DNA-binding protein SMUBP-2 (IGHMBP2) in Homo sapiens

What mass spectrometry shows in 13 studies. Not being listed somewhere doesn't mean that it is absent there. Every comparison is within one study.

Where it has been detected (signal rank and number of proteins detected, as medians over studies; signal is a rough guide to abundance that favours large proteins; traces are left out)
- colorectal tumor: no. 1700 of 10000 (1 study)
- exocrine pancreas parenchyma: no. 1800 of 5900 (1 study)
- skeletal muscle fibers: no. 1900 of 3200 (1 study)
- Merkel cell carcinoma xenograft tumor (Homo sapiens with Mus musculus): no. 3500 of 11000 (1 study)
- skeletal muscle: no. 2900 of 5100 (1 study)
- naive T cells: no. 3600 of 5400 (1 study)
- prefrontal cortex: no. 4500 of 8500 (1 study)
- liver sinusoidal endothelial cells: no. 4100 of 6800 (1 study)
- pancreatic stroma: no. 3700 of 5300 (1 study)
- mesenchymal stem cells: no. 5000 of 7500 (1 study)

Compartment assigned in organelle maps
- nucleus: U2OS cells, NCI-H1975 cells, NCI-H727 cells, CFBE41o- cells
- high-density nucleosol, including ribosome: HCC827 cells, MCF7 cells, NCI-H322 cells, U251 cells